== Metabolites identified in chia seeds (Salvia hispanica) by LC-MS/MS ==

Whole chia seeds were extracted with ethanol and profiled by reverse-phase liquid chromatography coupled to positive-mode tandem mass spectrometry within a general food survey. Names come from spectral library matching, which annotates only a fraction of the small molecules in a seed.

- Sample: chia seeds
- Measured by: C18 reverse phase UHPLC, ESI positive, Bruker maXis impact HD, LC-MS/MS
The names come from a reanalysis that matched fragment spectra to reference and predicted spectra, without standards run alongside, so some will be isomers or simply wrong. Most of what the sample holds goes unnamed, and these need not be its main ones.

- Glycerophosphocholine
- Phenylalanine
- Tryptophan
- Tyrosine

The annotated compounds are mostly free aromatic amino acids together with glycerophosphocholine, a water-soluble product of phosphatidylcholine breakdown.